Streptomyces coelicolor SCO0805 – Prolyl aminopeptidase

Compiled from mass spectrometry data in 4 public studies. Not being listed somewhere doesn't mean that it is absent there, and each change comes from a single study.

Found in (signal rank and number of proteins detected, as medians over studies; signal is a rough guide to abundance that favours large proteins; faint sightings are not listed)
- cultured cells: #570 of 1900 (4 studies, 130 to 1200)

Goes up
- M1152 vs M145 at 33 h after inoculation [mycelium of Streptomyces coelicolor M1152 from batch fermentations vs mycelium of Streptomyces coelicolor M145 from batch fermentations]: 2.2× (n=3)
- strain 2H1I vs wild type [Streptomyces coelicolor colonies grown on SFM agar]: 2.9× (n=3)
- strain 9H1A vs wild type [Streptomyces coelicolor colonies grown on SFM agar]: 2.6× (n=3)